PA14_62430 – SecDF P1 head subdomain domain-containing protein in Pseudomonas aeruginosa [A0A0H2ZHM3]

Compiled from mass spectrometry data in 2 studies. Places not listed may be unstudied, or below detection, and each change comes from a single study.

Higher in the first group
* nutrient-replete growth vs 48 h nitrogen starvation [Pseudomonas aeruginosa UCBPP-PA14 cells in MOPS minimal medium]: 1.8× (n=4)
* 3 h vs 1 h of growth [Pseudomonas aeruginosa PA14 liquid cultures]: 1.7× (n=4)

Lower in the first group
* 24 h carbon starvation (after nitrogen starvation) vs 48 h nitrogen starvation [Pseudomonas aeruginosa UCBPP-PA14 cells in MOPS minimal medium]: 4.8× (n=4)
* 10 h vs 1 h of growth [Pseudomonas aeruginosa PA14 liquid cultures]: 1.6× (n=4)